## Protein content of the densest sucrose gradient fraction (11) from Escherichia coli K-12 membranes (rows 1–376 of 1883)

Membrane vesicles from mid-exponential Escherichia coli K-12 MG1655 grown in LB were separated by sucrose density gradient centrifugation. Fractions were collected from the top, so fraction 11 is the densest one at the bottom of the tube. Outer membrane vesicles sediment further than inner membrane vesicles on such gradients.

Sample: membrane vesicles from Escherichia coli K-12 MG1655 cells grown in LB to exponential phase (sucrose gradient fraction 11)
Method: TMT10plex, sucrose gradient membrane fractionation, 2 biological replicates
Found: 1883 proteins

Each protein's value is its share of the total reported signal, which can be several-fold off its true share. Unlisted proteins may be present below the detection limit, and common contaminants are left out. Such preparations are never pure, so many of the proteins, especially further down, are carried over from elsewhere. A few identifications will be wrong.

Major outer membrane lipoprotein Lpp (lpp): 2.1%; Outer membrane protein A (ompA): 1.9%; DNA protection during starvation protein (dps): 1.7%; Outer membrane porin C (ompC): 1.2%; Outer membrane porin F (ompF): 1%; Outer membrane protein assembly factor BamA (bamA): 1%; Elongation factor Tu 1 (tufA): 0.84%; Protease 7 (ompT): 0.82%; ATP synthase subunit alpha (atpA): 0.77%; Negative modulator of initiation of replication (seqA): 0.62%; Ferrichrome outer membrane transporter/phage receptor (fhuA): 0.59%; LPS-assembly protein LptD (lptD): 0.52%; DNA-directed RNA polymerase subunit beta (rpoB): 0.48%; Small ribosomal subunit protein uS2 (rpsB): 0.48%; ATP-dependent zinc metalloprotease FtsH (ftsH): 0.48%; Outer membrane protein X (ompX): 0.47%; Fe(3+) dicitrate transport protein FecA (fecA): 0.45%.
Small ribosomal subunit protein bS1 (rpsA): 0.44%; Outer membrane protein TolC (tolC): 0.42%; Aconitate hydratase A (acnA): 0.42%, detected in 1 of 2; DNA-directed RNA polymerase subunit beta' (rpoC): 0.41%; Serine/threonine kinase YeaG (yeaG): 0.4%; Large ribosomal subunit protein uL5 (rplE): 0.39%; Peptidoglycan-associated lipoprotein (pal): 0.37%; Bifunctional aldehyde-alcohol dehydrogenase AdhE (adhE): 0.36%; Vitamin B12 transporter BtuB (btuB): 0.36%; Glycine--tRNA ligase beta subunit (glyS): 0.35%; Tryptophanase (tnaA): 0.35%; Respiratory nitrate reductase 1 alpha chain (narG): 0.34%; Chaperone protein ClpB (clpB): 0.34%; Protein translocase subunit SecD (secD): 0.33%; Small ribosomal subunit protein uS3 (rpsC): 0.33%; Outer membrane protein assembly factor BamB (bamB): 0.32%; Large ribosomal subunit protein uL1 (rplA): 0.31%.
Type II NADH:quinone oxidoreductase (ndh): 0.31%; Small ribosomal subunit protein uS4 (rpsD): 0.31%; Translation initiation factor IF-2 (infB): 0.3%; Formate dehydrogenase-O major subunit (fdoG): 0.3%; Multidrug efflux pump subunit AcrB (acrB): 0.28%; Chromosome partition protein MukB (mukB): 0.27%; Protein translocase subunit SecA (secA): 0.27%; Outer membrane protein assembly factor BamC (bamC): 0.27%; Aerobic glycerol-3-phosphate dehydrogenase (glpD): 0.26%; Outer membrane lipoprotein SlyB (slyB): 0.26%; Ribonuclease E (rne): 0.26%; Chaperonin GroEL (groEL): 0.25%; Large ribosomal subunit protein uL13 (rplM): 0.25%; Trigger factor (tig): 0.24%; Nucleoside-specific channel-forming protein Tsx (tsx): 0.24%; Large ribosomal subunit protein uL2 (rplB): 0.24%; NADH-quinone oxidoreductase subunit C/D (nuoC): 0.24%.
DNA gyrase subunit B (gyrB): 0.24%; Long-chain fatty acid transport protein (fadL): 0.24%; Small ribosomal subunit protein uS10 (rpsJ): 0.23%; Outer membrane protein assembly factor BamD (bamD): 0.23%; Polyribonucleotide nucleotidyltransferase (pnp): 0.22%; Elongation factor G (fusA): 0.22%; Chaperone protein DnaK (dnaK): 0.22%; Maltoporin (lamB): 0.22%; Outer membrane lipoprotein DolP (dolP): 0.22%; Small ribosomal subunit protein uS5 (rpsE): 0.22%; Small ribosomal subunit protein uS7 (rpsG): 0.22%; LPS-assembly lipoprotein LptE (lptE): 0.21%; Succinate dehydrogenase flavoprotein subunit (sdhA): 0.21%; Isocitrate lyase (aceA): 0.21%; NADH-quinone oxidoreductase subunit G (nuoG): 0.21%; Cytosol aminopeptidase (pepA): 0.21%; DNA-binding transcriptional dual regulator CRP (crp): 0.21%.
Signal recognition particle protein (ffh): 0.21%; Multidrug efflux pump subunit AcrA (acrA): 0.21%; Large ribosomal subunit protein bL20 (rplT): 0.21%; Chaperone protein HtpG (htpG): 0.21%; Potassium binding protein Kbp (kbp): 0.21%; Uncharacterized lipoprotein YdcL (ydcL): 0.2%; RNA polymerase-associated protein RapA (rapA): 0.2%; Membrane protein insertase YidC (yidC): 0.2%; Penicillin-binding protein 1B (mrcB): 0.2%; Large ribosomal subunit protein uL3 (rplC): 0.2%; CTP synthase (pyrG): 0.2%; Lon protease (lon): 0.2%; Pyrroloquinoline quinone transporter (pqqU): 0.2%; Penicillin-binding protein activator LpoA (lpoA): 0.2%; Cytochrome bd-I ubiquinol oxidase subunit 1 (cydA): 0.2%; Aconitate hydratase B (acnB): 0.2%; Transcription termination factor Rho (rho): 0.2%.
Energy-dependent translational throttle protein EttA (ettA): 0.2%; Putative acyl-CoA thioester hydrolase YbhC (ybhC): 0.19%; Fumarate reductase flavoprotein subunit (frdA): 0.19%; Formate acetyltransferase 1 (pflB): 0.19%; Penicillin-binding protein 1A (mrcA): 0.19%; PTS system glucose-specific EIICB component (ptsG): 0.19%; Magnesium-transporting ATPase, P-type 1 (mgtA): 0.19%; Adenylosuccinate synthetase (purA): 0.19%; Large ribosomal subunit protein uL10 (rplJ): 0.19%; ATP-dependent RNA helicase DeaD (deaD): 0.19%; ATP-dependent lipid A-core flippase (msbA): 0.18%; PTS system fructose-specific EIIB'BC component (fruA): 0.18%; Oligopeptide transport ATP-binding protein OppF (oppF): 0.18%; Galactose/methyl galactoside import ATP-binding protein MglA (mglA): 0.18%; Large ribosomal subunit protein uL29 (rpmC): 0.18%; Large ribosomal subunit protein uL4 (rplD): 0.18%; Chain length determinant protein (wzzB): 0.18%.
Modulator of FtsH protease HflC (hflC): 0.18%; Uncharacterized lipoprotein YajG (yajG): 0.18%; Outer-membrane lipoprotein LolB (lolB): 0.18%; Enolase (eno): 0.18%; Ribonucleoside-diphosphate reductase 1 subunit alpha (nrdA): 0.18%; Osmotically-inducible putative lipoprotein OsmE (osmE): 0.17%; D-alanyl-D-alanine carboxypeptidase DacA (dacA): 0.17%; ATP-dependent Clp protease ATP-binding subunit ClpA (clpA): 0.17%; Large ribosomal subunit protein bL9 (rplI): 0.17%; Large ribosomal subunit protein uL15 (rplO): 0.17%; Elongation factor 4 (lepA): 0.17%; Large ribosomal subunit protein uL22 (rplV): 0.17%; Biotin carboxylase (accC): 0.17%; GTPase Der (der): 0.17%; Glycogen synthase (glgA): 0.17%; Septum site-determining protein MinD (minD): 0.17%; Small ribosomal subunit protein uS13 (rpsM): 0.17%.
D-tagatose-1,6-bisphosphate aldolase subunit GatZ (gatZ): 0.17%; Mechanosensitive channel MscK (mscK): 0.17%; Phosphoenolpyruvate-protein phosphotransferase (ptsI): 0.16%; Large ribosomal subunit protein uL6 (rplF): 0.16%; ATP-dependent RNA helicase RhlB (rhlB): 0.16%; Malate synthase A (aceB): 0.16%; Formate dehydrogenase, nitrate-inducible, major subunit (fdnG): 0.16%; Beta-1,6-galactofuranosyltransferase WbbI (wbbI): 0.16%; RNA polymerase sigma factor RpoD (rpoD): 0.16%; Serine transporter SdaC (sdaC): 0.16%; Alanine--tRNA ligase (alaS): 0.16%; Large ribosomal subunit protein bL28 (rpmB): 0.16%; Oligopeptide transport ATP-binding protein OppD (oppD): 0.16%; Small ribosomal subunit protein uS8 (rpsH): 0.16%; Quinoprotein glucose dehydrogenase (gcd): 0.16%; Translocation and assembly module subunit TamA (tamA): 0.16%; NADH-quinone oxidoreductase subunit I (nuoI): 0.16%.
Signal recognition particle receptor FtsY (ftsY): 0.15%; Prophage lipoprotein Bor homolog (borD): 0.15%; Cell division protein FtsZ (ftsZ): 0.15%; Maltodextrin phosphorylase (malP): 0.15%; Cell shape-determining protein MreB (mreB): 0.15%; Adenylosuccinate lyase (purB): 0.15%; Pole-localizer protein TmaR (tmaR): 0.15%; Alpha-2-macroglobulin (yfhM): 0.15%; Quinone-dependent D-lactate dehydrogenase (dld): 0.14%; ATP-dependent Clp protease ATP-binding subunit ClpX (clpX): 0.14%; Glucans biosynthesis glucosyltransferase H (mdoH): 0.14%; GTP-binding protein TypA/BipA (TYPA): 0.14%; Catecholate siderophore receptor Fiu (fiu): 0.14%; Translocation and assembly module subunit TamB (tamB): 0.14%; Small ribosomal subunit protein uS9 (rpsI): 0.14%; Spermidine/putrescine import ATP-binding protein PotA (potA): 0.14%; Dimethyl sulfoxide reductase DmsA (dmsA): 0.14%.
1,4-alpha-glucan branching enzyme GlgB (glgB): 0.14%; L-serine dehydratase 2 (sdaB): 0.14%; NADH-quinone oxidoreductase subunit F (nuoF): 0.14%; Tail-specific protease (prc): 0.14%; Phosphoglycerol transferase I (mdoB): 0.14%; Glycerol kinase (glpK): 0.13%; Multiphosphoryl transfer protein (fruB): 0.13%; Phosphate acetyltransferase (pta): 0.13%; Cell division protein DamX (damX): 0.13%; Maltose/maltodextrin import ATP-binding protein MalK (malK): 0.13%; Phosphoethanolamine transferase EptC (eptC): 0.13%; Uncharacterized protein YqjD (yqjD): 0.13%; Protein translocase subunit SecY (secY): 0.13%; Periplasmic serine endoprotease DegP (degP): 0.13%; Sec translocon accessory complex subunit YajC (yajC): 0.12%; Transcription-repair-coupling factor (mfd): 0.12%; Elongation factor Ts (tsf): 0.12%.
Biosynthetic arginine decarboxylase (speA): 0.12%; Bifunctional protein Aas (aas): 0.12%; Intermembrane transport protein PqiB (pqiB): 0.12%; Chaperone protein Skp (skp): 0.12%; Large ribosomal subunit protein bL19 (rplS): 0.12%; Pyruvate/proton symporter BtsT (btsT): 0.12%; 3-oxoacyl-[acyl-carrier-protein] synthase 1 (fabB): 0.12%; Ribose import ATP-binding protein RbsA (rbsA): 0.12%; Nitrite reductase (NADH) large subunit (nirB): 0.12%; N-acetylneuraminic acid outer membrane channel protein NanC (nanC): 0.12%; PTS system trehalose-specific EIIBC component (treB): 0.12%; Dihydroorotate dehydrogenase (quinone) (pyrD): 0.12%; Bacteriophage adsorption protein A (nfrA): 0.12%; Membrane-bound lytic murein transglycosylase A (mltA): 0.12%; Isocitrate dehydrogenase [NADP] (icd): 0.12%; Bifunctional aspartokinase/homoserine dehydrogenase 1 (thrA): 0.12%; ATP-binding protein Uup (uup): 0.12%.
Zinc/cadmium/lead-transporting P-type ATPase (zntA): 0.12%; ATP-dependent protease ATPase subunit HslU (hslU): 0.12%; Exodeoxyribonuclease 7 large subunit (xseA): 0.12%; S-adenosylmethionine synthase (metK): 0.12%; Probable protease SohB (sohB): 0.11%; Protein RecA (recA): 0.11%; DNA translocase FtsK (ftsK): 0.11%; Intermembrane phospholipid transport system lipoprotein MlaA (mlaA): 0.11%; Uncharacterized protein YaiW (yaiW): 0.11%; Aerobic respiration control sensor protein ArcB (arcB): 0.11%; Tol-Pal system protein TolA (tolA): 0.11%; Phosphotransferase RcsD (rcsD): 0.11%; Peptidoglycan D,D-transpeptidase FtsI (ftsI): 0.11%; D-amino acid dehydrogenase (dadA): 0.11%; Chromosomal replication initiator protein DnaA (dnaA): 0.11%; Anaerobic glycerol-3-phosphate dehydrogenase subunit A (glpA): 0.11%; Large ribosomal subunit protein uL11 (rplK): 0.11%.
Uncharacterized ABC transporter ATP-binding protein YadG (yadG): 0.11%; DNA-directed RNA polymerase subunit alpha (rpoA): 0.11%; D-tagatose-1,6-bisphosphate aldolase subunit GatY (gatY): 0.11%; MltA-interacting protein (mipA): 0.11%; Glyceraldehyde-3-phosphate dehydrogenase A (gapA): 0.11%; Protein YhgF (yhgF): 0.11%; Glycerol-3-phosphate transporter (glpT): 0.11%; Peptidoglycan D,D-transpeptidase MrdA (mrdA): 0.11%; Probable ATP-binding protein YbiT (ybiT): 0.11%; PTS system mannose-specific EIID component (manZ): 0.11%; Cytochrome bo(3) ubiquinol oxidase subunit 1 (cyoB): 0.11%; Large ribosomal subunit protein bL17 (rplQ): 0.11%; L-threonine dehydratase catabolic TdcB (tdcB): 0.11%; Large ribosomal subunit protein uL14 (rplN): 0.11%; Transcriptional regulatory protein RcsB (rcsB): 0.11%; AsmA family protein YhjG (yhjG): 0.11%; Protein YdgH (ydgH): 0.11%.
Transcription termination/antitermination protein NusG (nusG): 0.11%; Threonine--tRNA ligase (thrS): 0.11%; Large ribosomal subunit protein bL21 (rplU): 0.1%; 3-hydroxyacyl-[acyl-carrier-protein] dehydratase FabZ (fabZ): 0.1%; PTS system N-acetylglucosamine-specific EIICBA component (nagE): 0.1%; Bifunctional protein HldE (hldE): 0.1%; Protease 4 (sppA): 0.1%; DNA polymerase I (polA): 0.1%; DNA gyrase subunit A (gyrA): 0.1%; Thioredoxin 1 (trxA): 0.1%; DNA topoisomerase 4 subunit B (parE): 0.1%; Colicin I receptor (cirA): 0.1%; Small ribosomal subunit protein bS20 (rpsT): 0.1%; 1-phosphofructokinase (fruK): 0.1%; Glutamate 5-kinase (proB): 0.1%; Endolytic murein transglycosylase (mltG): 0.1%; Chaperone protein DnaJ (dnaJ): 0.099%.
Multidrug export protein EmrA (emrA): 0.099%; Bifunctional protein PutA (putA): 0.099%; Small ribosomal subunit protein uS15 (rpsO): 0.098%; Acetyl-coenzyme A carboxylase carboxyl transferase subunit alpha (accA): 0.096%; Uncharacterized lipoprotein YedD (yedD): 0.096%; ECA polysaccharide chain length modulation protein (wzzE): 0.095%; Multidrug resistance protein MdtE (mdtE): 0.095%; Low-affinity inorganic phosphate transporter PitA (pitA): 0.095%; Lipophilic envelope-spanning tunnel protein B (letB): 0.095%; Outer membrane lipoprotein RcsF (rcsF): 0.094%; 4-hydroxy-3-methylbut-2-en-1-yl diphosphate synthase (flavodoxin) (ispG): 0.094%; Signal peptidase I (lepB): 0.094%; Large ribosomal subunit protein bL25 (rplY): 0.093%; Small ribosomal subunit protein uS12 (rpsL): 0.093%; UTP--glucose-1-phosphate uridylyltransferase (galU): 0.093%; Phosphoenolpyruvate synthase (ppsA): 0.092%; Glutathione/L-cysteine transport system ATP-binding/permease protein CydD (cydD): 0.092%.
Large ribosomal subunit protein uL16 (rplP): 0.091%; Miniconductance mechanosensitive channel MscM (mscM): 0.09%; DNA topoisomerase 4 subunit A (parC): 0.09%; DNA topoisomerase 1 (topA): 0.09%; Ubiquinone/menaquinone biosynthesis C-methyltransferase UbiE (ubiE): 0.089%; Cell shape-determining protein MreC (mreC): 0.089%; ATP-dependent RNA helicase HrpA (hrpA): 0.088%; PTS system mannitol-specific EIICBA component (mtlA): 0.088%; Putative glycosyltransferase WbbK (wbbK): 0.088%; Probable pyruvate-flavodoxin oxidoreductase (ydbK): 0.088%; Glycine--tRNA ligase alpha subunit (glyQ): 0.088%; D-2-hydroxyglutarate dehydrogenase (ydiJ): 0.088%; ATP-dependent RNA helicase SrmB (srmB): 0.088%; Outer membrane lipoprotein Blc (blc): 0.087%; Proline--tRNA ligase (proS): 0.087%; 2,3-bisphosphoglycerate-independent phosphoglycerate mutase (gpmI): 0.086%; Copper-exporting P-type ATPase (copA): 0.086%.
Glutamate/gamma-aminobutyrate antiporter (gadC): 0.085%; Antigen 43 (flu): 0.085%; Soluble pyridine nucleotide transhydrogenase (sthA): 0.085%; Probable cyclic di-GMP phosphodiesterase PdeK (pdeK): 0.085%; Phosphate import ATP-binding protein PstB (pstB): 0.085%; Large ribosomal subunit protein uL18 (rplR): 0.085%; PTS system galactitol-specific EIIA component (gatA): 0.085%; Phenylalanine--tRNA ligase beta subunit (pheT): 0.085%; Asparagine--tRNA ligase (asnS): 0.084%; NADH-quinone oxidoreductase subunit B (nuoB): 0.084%; HTH-type transcriptional regulator MalT (malT): 0.083%; Cytoskeleton protein RodZ (rodZ): 0.083%; Cysteine desulfurase IscS (iscS): 0.083%; Cellulose synthase operon protein C (bcsC): 0.083%; Ribonuclease R (rnr): 0.083%; Small ribosomal subunit protein bS18 (rpsR): 0.082%; Nus factor SuhB (suhB): 0.082%.
Glucans biosynthesis protein G (mdoG): 0.081%; Membrane-bound lytic murein transglycosylase C (mltC): 0.081%; Lysine--tRNA ligase (lysS): 0.081%; Acetyl-coenzyme A carboxylase carboxyl transferase subunit beta (accD): 0.081%; Glucose-6-phosphate 1-dehydrogenase (zwf): 0.08%; DNA-binding dual transcriptional regulator OmpR (ompR): 0.08%; Phosphopentomutase (deoB): 0.08%; Succinate--CoA ligase [ADP-forming] subunit alpha (sucD): 0.08%; Putative membrane protein IgaA homolog (yrfF): 0.079%; Cell division protein FtsN (ftsN): 0.079%; Uncharacterized protein YhiI (yhiI): 0.079%; Phosphoglucosamine mutase (glmM): 0.079%; Phosphoenolpyruvate-dependent phosphotransferase system (ptsP): 0.079%; UDP-galactopyranose mutase (glf): 0.079%; Lipoyl synthase (lipA): 0.078%; Lipopolysaccharide export system permease protein LptG (lptG): 0.078%; 30S ribosome-binding factor (rbfA): 0.078%.
3-oxoacyl-[acyl-carrier-protein] reductase FabG (fabG): 0.078%; GMP synthase [glutamine-hydrolyzing] (guaA): 0.077%; Large ribosomal subunit protein uL24 (rplX): 0.077%; Dual-specificity RNA methyltransferase RlmN (rlmN): 0.077%; Small ribosomal subunit protein uS11 (rpsK): 0.077%; Intermembrane phospholipid transporter YhdP (yhdP): 0.077%; Protein translocase subunit SecF (secF): 0.075%; UDP-N-acetyl-D-mannosaminuronic acid transferase (wecG): 0.075%; Murein hydrolase activator NlpD (nlpD): 0.075%; Small ribosomal subunit protein bS21 (rpsU): 0.075%; Glutamate-pyruvate aminotransferase AlaA (alaA): 0.075%; Ferrienterobactin receptor (fepA): 0.074%; Methionine--tRNA ligase (metG): 0.074%; Protein AsmA (asmA): 0.073%; CDP-diacylglycerol--serine O-phosphatidyltransferase PssA (pssA): 0.073%; Peptide chain release factor RF2 (prfB): 0.073%; Translation initiation factor IF-3 (infC): 0.073%.
Ion-translocating oxidoreductase complex subunit C (rsxC): 0.073%; Replicative DNA helicase DnaB (dnaB): 0.073%; Lipopolysaccharide core biosynthesis protein WaaS (waaS): 0.073%; Uncharacterized lipoprotein YgeR (ygeR): 0.072%; Ribosomal large subunit pseudouridine synthase B (rluB): 0.072%; Fumarate hydratase class I, aerobic (fumA): 0.072%; Uncharacterized protein YfdI (yfdI): 0.071%; AsmA family protein YicH (yicH): 0.071%; Ribonucleoside-diphosphate reductase 1 subunit beta (nrdB): 0.071%; Carbamoyl phosphate synthase large chain (carB): 0.071%; DNA recombination protein RmuC (rmuC): 0.071%; Cell division ATP-binding protein FtsE (ftsE): 0.071%; Histidine--tRNA ligase (hisS): 0.071%; Oligopeptide transport system permease protein OppC (oppC): 0.071%; Large ribosomal subunit protein uL23 (rplW): 0.071%; D-serine dehydratase (dsdA): 0.071%; Lipopolysaccharide heptosyltransferase 1 (waaC): 0.071%.
Glycosyl hydrolase DigH (digH): 0.07%; Aspartate--ammonia ligase (asnA): 0.07%; UPF0482 protein YnfB (ynfB): 0.07%; Protein HemY (hemY): 0.07%; Lipoprotein NlpE (nlpE): 0.07%; Ribosomal large subunit pseudouridine synthase C (rluC): 0.07%; Small ribosomal subunit protein uS14 (rpsN): 0.069%; Bifunctional aspartokinase/homoserine dehydrogenase 2 (metL): 0.069%; 3-hydroxydecanoyl-[acyl-carrier-protein] dehydratase (fabA): 0.069%; Putative lipoprotein AcfD homolog (yghJ): 0.069%; Small ribosomal subunit protein uS17 (rpsQ): 0.069%; L-serine dehydratase 1 (sdaA): 0.069%; Nucleoside permease NupC (nupC): 0.068%; Phospho-2-dehydro-3-deoxyheptonate aldolase, Trp-sensitive (aroH): 0.068%; Endolytic peptidoglycan transglycosylase RlpA (rlpA): 0.068%; Acetate kinase (ackA): 0.068%; UPF0194 membrane protein YbhG (ybhG): 0.067%.
tRNA uridine 5-carboxymethylaminomethyl modification enzyme MnmG (mnmG): 0.067%; Acyl-coenzyme A dehydrogenase (fadE): 0.067%; Metalloprotease LoiP (loiP): 0.067%; Cardiolipin synthase A (clsA): 0.066%; Endo-type membrane-bound lytic murein transglycosylase A (emtA): 0.066%; Uncharacterized protein YddB (yddB): 0.066%; Fe(2+) transporter FeoB (feoB): 0.066%; P0972_RN3: 0.066%, detected in 1 of 2; Macrolide export protein MacA (macA): 0.066%; Anaerobic glycerol-3-phosphate dehydrogenase subunit C (glpC): 0.066%; Penicillin-binding protein activator LpoB (lpoB): 0.065%; Small ribosomal subunit protein bS6 (rpsF): 0.065%; PTS system galactitol-specific EIIC component (gatC): 0.065%; Transcription antitermination protein NusB (nusB): 0.064%; DNA mismatch repair protein MutS (mutS): 0.064%; Isoleucine--tRNA ligase (ileS): 0.064%; Outer membrane protein Slp (slp): 0.064%.
Aerobic respiration control protein ArcA (arcA): 0.064%; Alkyl hydroperoxide reductase C (ahpC): 0.063%.

Values are each protein's share of the summed signal in this fraction, not absolute amounts. Outer membrane proteins such as Lpp, OmpA, OmpC, OmpF and BamA still rank highest. Inner membrane proteins also appear among the top rows, including ATP synthase alpha, FtsH, SecD, NarG and NADH dehydrogenase, as do cytoplasmic proteins such as elongation factor Tu, RNA polymerase subunits and ribosomal proteins, so this fraction is not pure outer membrane. The nucleoid-binding protein Dps and the replication regulator SeqA rank high, consistent with dense DNA-associated material reaching the bottom of the gradient.